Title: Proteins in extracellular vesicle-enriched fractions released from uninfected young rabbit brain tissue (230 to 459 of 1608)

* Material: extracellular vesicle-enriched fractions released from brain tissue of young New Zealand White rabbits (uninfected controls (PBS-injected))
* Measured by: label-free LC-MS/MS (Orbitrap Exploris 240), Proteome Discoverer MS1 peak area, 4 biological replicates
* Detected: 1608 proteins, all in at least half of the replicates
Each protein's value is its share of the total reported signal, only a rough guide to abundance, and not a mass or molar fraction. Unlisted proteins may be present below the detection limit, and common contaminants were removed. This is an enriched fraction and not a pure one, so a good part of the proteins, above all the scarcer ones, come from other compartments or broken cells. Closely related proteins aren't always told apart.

V-type proton ATPase subunit H (ATP6V1H): 0.056%; 4-trimethylaminobutyraldehyde dehydrogenase (A0A5F9CLN2): 0.056%; COP9 signalosome subunit 5 (COPS5): 0.055%; Phosphodiesterase (PDE2A): 0.055%; Synaptotagmin (SYT1): 0.055%; Gephyrin (GPHN): 0.054%; Importin 5 (IPO5): 0.054%; Voltage-dependent calcium channel subunit alpha-2/delta-1 (CACNA2D1): 0.054%; Coronin (CORO1A): 0.054%.
Histone H3 (H3C13): 0.054%; Actin-related protein 2/3 complex subunit 4 (ARPC4): 0.054%; RRM domain-containing protein (G1SI79): 0.053%; Dynein light chain (DYNLL2): 0.053%; Profilin (PFN2): 0.053%; cAMP-dependent protein kinase (PRKACB): 0.052%; 6-phosphogluconate dehydrogenase, decarboxylating (PGD): 0.052%; Trafficking from ER to golgi regulator (TFG): 0.052%; AP-1 complex subunit gamma (AP1G1): 0.052%.
Dynactin subunit 3 (DCTN3): 0.051%; Isocitrate dehydrogenase (IDH1): 0.051%; Serine/threonine-protein phosphatase (PPP2CB): 0.051%; Serine/threonine-protein phosphatase (Q8HZM9): 0.051%; Large ribosomal subunit protein uL4 (RPL4): 0.05%; COP9 signalosome complex subunit 3 (COPS3): 0.05%; S-formylglutathione hydrolase (ESD): 0.05%; Proteasome subunit beta (PSMB7): 0.049%; Heterogeneous nuclear ribonucleoprotein U (HNRNPU): 0.049%.
Phytanoyl-CoA 2-hydroxylase interacting protein like (PHYHIPL): 0.049%; Rac family small GTPase 1 (RAC1): 0.049%; Ubiquitin conjugating enzyme E2 O (UBE2O): 0.049%; Limbic system associated membrane protein (LSAMP): 0.048%; RNA helicase (DHX9): 0.048%; Large ribosomal subunit protein uL30 (A0AAG1W3S3): 0.048%; Alanine--tRNA ligase (AARS): 0.048%; Dipeptidyl aminopeptidase-like protein 6 (DPP6): 0.048%; Histone H3.3 (H3-3A): 0.047%.
Aldehyde dehydrogenase, mitochondrial (ALDH2): 0.047%; Rab GDP dissociation inhibitor (GDI2): 0.047%; Reticulon (RTN3): 0.046%; 4-aminobutyrate aminotransferase, mitochondrial (ABAT): 0.046%; Ribosomal protein S3 (RPS3): 0.046%; Exportin 1 (XPO1): 0.046%; Clathrin heavy chain (CLTCL1): 0.045%; Lamin B1 (LMNB1): 0.045%; Phosphoribosyl pyrophosphate synthase-associated protein 2 (PRPSAP2): 0.045%.
Neurexin-1 (NRXN1): 0.044%; Creatine kinase U-type, mitochondrial (CKMT1A): 0.044%; Glycine--tRNA ligase (GARS1): 0.044%; Phosphoserine aminotransferase (PSAT1): 0.044%; Small ribosomal subunit protein eS1 (RPS3A): 0.044%; Calcium dependent secretion activator (A0A5F9DTG8): 0.044%; Protein-L-isoaspartate O-methyltransferase (PCMT1): 0.043%; Ribosomal protein S16 (RPS16): 0.043%; Talin 1 (TLN1): 0.043%.
Dihydrolipoyl dehydrogenase (G1T7V5): 0.043%; proteasome endopeptidase complex (PSMB6): 0.042%; Large ribosomal subunit protein uL10 (RPLP0): 0.042%; Synaptic vesicle glycoprotein 2A (SV2A): 0.042%; Tropomyosin alpha-4 chain (TPM4): 0.042%; Histone H2B (G1TLP0): 0.041%; Erythrocyte membrane protein band 4.1 like 3 (EPB41L3): 0.041%; Platelet-activating factor acetylhydrolase IB subunit alpha2 (PAFAH1B2): 0.041%; Poly(rC)-binding protein 1 (PCBP1): 0.041%.
Histone H2A (H2AC19): 0.041%; Actin gamma 1 (A0A5F9DGZ0): 0.041%; Guanine nucleotide-binding protein G(I)/G(S)/G(T) subunit beta-1 (GNB1): 0.04%; RAB6A, member RAS oncogene family (RAB6A): 0.04%; Actin-related protein 2/3 complex subunit 3 (ARPC3): 0.04%; X-prolyl aminopeptidase 1 (XPNPEP1): 0.04%; Ketimine reductase mu-crystallin (CRYM): 0.039%; Vacuolar protein sorting-associated protein 35 (VPS35): 0.039%; Drebrin 1 isoform a (Q6Y8G4): 0.039%.
AP complex subunit beta (AP1B1): 0.039%; Syntaxin-1A (STX1A): 0.038%; Nucleosome assembly protein 1 like 4 (NAP1L4): 0.038%; Prolyl endopeptidase (PREP): 0.038%; Small ribosomal subunit protein uS5 (A0AAA9WW19): 0.038%; Vacuolar protein sorting 13 homolog C (VPS13C): 0.038%; Large ribosomal subunit protein uL3 (RPL3): 0.038%; Glycogen debranching enzyme (AGL): 0.037%; Elongation factor 1-beta (EEF1B): 0.037%.
serine--tRNA ligase (SARS1): 0.037%; Opioid binding protein/cell adhesion molecule like (OPCML): 0.037%; Large ribosomal subunit protein eL6 (RPL6): 0.036%; ATP-citrate synthase (ACLY): 0.036%; SET nuclear proto-oncogene (A0A5F9CDW9): 0.036%; Cullin 3 (CUL3): 0.036%; Cullin-5 (CUL5): 0.035%; Histone H2B (H2BC21): 0.035%; Small ribosomal subunit protein uS4 (RPS9): 0.035%.
ATPase H+ transporting V0 subunit d1 (ATP6V0D1): 0.035%; PurE domain-containing protein (PAICS): 0.035%; Methanethiol oxidase (SELENBP1): 0.035%; Adenylyl cyclase-associated protein (CAP2): 0.035%; threonine--tRNA ligase (TARS1): 0.035%; Neurexin 3 (NRXN3): 0.035%; Histone H2A (H2AC7): 0.034%; Cytosolic non-specific dipeptidase (CNDP2): 0.034%; non-specific serine/threonine protein kinase (DCLK1): 0.034%.
Ubiquitin carboxyl-terminal hydrolase (USP5): 0.034%; Cullin 2 (CUL2): 0.034%; Acylamino-acid-releasing enzyme (APEH): 0.033%; Destrin (DSTN): 0.033%; Tropomodulin 2 (TMOD2): 0.033%; ATP-dependent RNA helicase DDX1 (DDX1): 0.033%; Glutathione S-transferase (GSTM2): 0.032%; Myelin proteolipid protein (PLP1): 0.032%; Citrate synthase (CS): 0.032%.
Fatty acid synthase (FASN): 0.032%; Small ribosomal subunit protein eS8 (RPS8): 0.031%; Microtubule associated protein RP/EB family member 3 (MAPRE3): 0.031%; RNA helicase (DDX17): 0.031%; Glycogen phosphorylase, muscle form (PYGM): 0.031%; Kinectin 1 (KTN1): 0.031%; Glutathione S-transferase (GSTM3): 0.031%; Creatine kinase B-type (A0A5F9C9F1): 0.03%; Disintegrin and metalloproteinase domain-containing protein 2 (ADAM2): 0.03%.
Visinin-like protein 1 (VSNL1): 0.03%; Hydroxymethylglutaryl-CoA synthase (HMGCS1): 0.03%; 78 kDa glucose-regulated protein (HSPA5): 0.029%; Poly(rC) binding protein 2 (PCBP2): 0.029%; Thioredoxin (TXN): 0.029%; Apolipoprotein E (APOE): 0.029%; Prostaglandin E synthase 3 (LOC100351480): 0.029%; Dynamin-1-like protein (DNM1L): 0.029%; Abl interactor 1 (ABI1): 0.029%.
Heat shock protein family A (Hsp70) member 12A (HSPA12A): 0.028%; CB1 cannabinoid receptor-interacting protein 1 (CNRIP1): 0.028%; Homer scaffold protein 1 (HOMER1): 0.028%; Sulfurtransferase (TST): 0.028%; General vesicular transport factor p115 (USO1): 0.028%; Tryptophan--tRNA ligase, cytoplasmic (WARS1): 0.028%; 2-oxoglutarate dehydrogenase complex component E1 (OGDH): 0.028%; Large ribosomal subunit protein uL1 (RPL10A): 0.027%; Actin related protein 10 (ACTR10): 0.027%.
Guanylate cyclase soluble subunit beta-1 (GUCY1B1): 0.027%; Ferritin light chain (FTL): 0.027%; Alcohol dehydrogenase class-3 (ADH5): 0.027%; Lactoylglutathione lyase (GLO1): 0.027%; type I protein arginine methyltransferase (PRMT1): 0.026%; Splicing factor 3B subunit 3 (SF3B3): 0.026%; Ubiquitin-conjugating enzyme E2 variant 1 (G1THY3): 0.026%; RRM domain-containing protein (HNRNPA1): 0.026%; Peptidylprolyl isomerase D (PPID): 0.026%.
Large ribosomal subunit protein eL8 (RPL7A): 0.026%; Importin 7 (IPO7): 0.026%; Kinesin-like protein (KIF5C): 0.026%; Aldehyde oxidase 3 (M1ZMP8): 0.025%; dynamin GTPase (DNM3): 0.025%; Neuron-specific calcium-binding protein hippocalcin (HPCA): 0.025%; protein deglycase (PARK7): 0.025%; Nucleosome assembly protein 1 like 1 (NAP1L1): 0.024%; Aldo-keto reductase family 1 member A1 (AKR1A1): 0.024%.
Heterogeneous nuclear ribonucleoprotein D (HNRNPD): 0.024%; Calreticulin (CALR): 0.024%; Myosin-9 (MYH9): 0.024%; Target of myb1 like 2 membrane trafficking protein (TOM1L2): 0.024%; Multifunctional fusion protein (SNAP25): 0.024%; Casein kinase II subunit alpha (CSNK2A2): 0.024%; Methylosome protein WDR77 (WDR77): 0.024%; Eukaryotic translation initiation factor 3 subunit C (EIF3C): 0.024%; Spliceosome RNA helicase DDX39B (DDX39B): 0.024%.
NIF3-like protein 1 (NIF3L1): 0.024%; Small ribosomal subunit protein uS10 (RPS20): 0.024%; Synapsin I (SYN1): 0.023%; S100 calcium binding protein A13 (S100A13): 0.023%; V-type proton ATPase subunit D (ATP6V1D): 0.023%; Asparagine--tRNA ligase, cytoplasmic (NARS1): 0.023%; Small nuclear ribonucleoprotein Sm D2 (SNRPD2): 0.023%; Pyridoxal kinase (PDXK): 0.023%; Bleomycin hydrolase (BLMH): 0.023%.
Tyrosine--tRNA ligase (YARS1): 0.022%; O-GlcNAcase (OGA): 0.022%; peptidylprolyl isomerase (FKBP4): 0.022%; Serine-threonine kinase receptor-associated protein (STRAP): 0.022%; Phosphoglycerate mutase (PGAM2): 0.022%; Adenosine 5'-monophosphoramidase HINT1 (HINT1): 0.022%; Small ribosomal subunit protein uS13 (RPS18): 0.022%; Bifunctional purine biosynthesis protein ATIC (ATIC): 0.021%; Phosphodiesterase (PDE1B): 0.021%.
Eukaryotic translation initiation factor 5A-1 (EIF5A): 0.021%; Microtubule associated protein 1B (A0A5F9CTE8): 0.021%; Serotransferrin (LOC100345698): 0.021%; Large ribosomal subunit protein eL20 (RPL18A): 0.021%; RNA-splicing ligase RtcB homolog (RTCB): 0.021%; Large ribosomal subunit protein uL16 (RPL10): 0.02%; Large ribosomal subunit protein eL27 (RPL27): 0.02%; Protein arginine N-methyltransferase 5 (PRMT5): 0.02%; Discs large MAGUK scaffold protein 4 (DLG4): 0.02%.
Aldehyde dehydrogenase 1A1 (ALDH1A1): 0.02%; Reticulon (RTN4): 0.02%; ELKS/RAB6-interacting/CAST family member 2 (ERC2): 0.02%; WD repeat domain 47 (WDR47): 0.02%; Small RNA binding exonuclease protection factor La (SSB): 0.02%; Apolipoprotein A-I (APOA1): 0.02%; Calcium/calmodulin dependent serine protein kinase (CASK): 0.02%; Small ribosomal subunit protein uS17 (RPS11): 0.02%; Dynactin subunit 4 (DCTN4): 0.019%.
Importin subunit alpha (KPNA6): 0.019%; Elongation factor 1-delta (EEF1D): 0.019%; Large ribosomal subunit protein uL18 (RPL5): 0.019%; Glutathione S-transferase LANCL1 (LANCL1): 0.019%; U2A'/phosphoprotein 32 family A C-terminal domain-containing protein (PPP1R7): 0.019%; Cullin 4B (CUL4B): 0.019%; Eukaryotic translation initiation factor 3 subunit A (EIF3A): 0.019%; 26S proteasome non-ATPase regulatory subunit 2 (PSMD2): 0.019%; Nucleoprotein TPR (TPR): 0.019%.
ubiquitinyl hydrolase 1 (USP9X): 0.019%; Serine/threonine-protein phosphatase PP1-alpha catalytic subunit (PPP1CA): 0.019%; Myosin XVIIIA (MYO18A): 0.019%; Transforming protein RhoA (RHOA): 0.019%; Microtubule associated protein 1 light chain 3 beta (G1TR30): 0.019%; Cell division control protein 42 homolog (G1U978): 0.019%; Aldehyde dehydrogenase 1A1 (aldDH): 0.018%; Bridging integrator 1 (BIN1): 0.018%; Septin-type G domain-containing protein (A0A5F9DH17): 0.018%.
Synaptotagmin binding cytoplasmic RNA interacting protein (SYNCRIP): 0.018%; COP9 signalosome subunit 7A (COPS7A): 0.018%; KH RNA binding domain containing, signal transduction associated 1 (KHDRBS1): 0.018%; Ribosomal protein L13a (RPL13A): 0.018%; L1 cell adhesion molecule (L1CAM): 0.018%; Calretinin (CALB2): 0.018%; Tripartite motif-containing protein 2 (TRIM2): 0.018%; EH domain containing 3 (EHD3): 0.018%; Moesin (MSN): 0.018%.
Endophilin-B2 (SH3GLB2): 0.018%; Translin (TSN): 0.017%; Protein transport protein Sec31A (SEC31A): 0.017%; Inorganic pyrophosphatase (PPA1): 0.017%; BRICK1 subunit of SCAR/WAVE actin nucleating complex (BRK1): 0.017%.